Small molecules identified in cider made from Newtown Pippin apples (Malus domestica)

Newtown Pippin is an old American apple cultivar long used for cider. Here the cider was extracted with methanol and profiled by reversed-phase liquid chromatography–tandem mass spectrometry in positive mode, with samples from the fermentation time points pooled. Identifications come from matching fragment spectra against public libraries.

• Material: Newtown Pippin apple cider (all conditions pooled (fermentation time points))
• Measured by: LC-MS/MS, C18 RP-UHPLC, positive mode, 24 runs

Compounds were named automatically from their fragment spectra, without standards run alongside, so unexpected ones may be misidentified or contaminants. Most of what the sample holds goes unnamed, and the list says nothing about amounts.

• Phenylalanine — identified in 20 of 24 runs
• Tetrahydroharman-3-carboxylic acid — identified in 17 of 24 runs
• Pantothenic acid — identified in 7 of 24 runs
• Kynurenic acid — identified in 5 of 24 runs
• Riboflavin — identified in 5 of 24 runs
• Tryptophan — identified in 3 of 24 runs

The vitamins riboflavin and pantothenic acid appear alongside phenylalanine and tryptophan and its products kynurenic acid and tetrahydroharman-3-carboxylic acid. Yeast can make riboflavin and metabolise tryptophan, so these compounds could come from the fruit, the fermentation or both.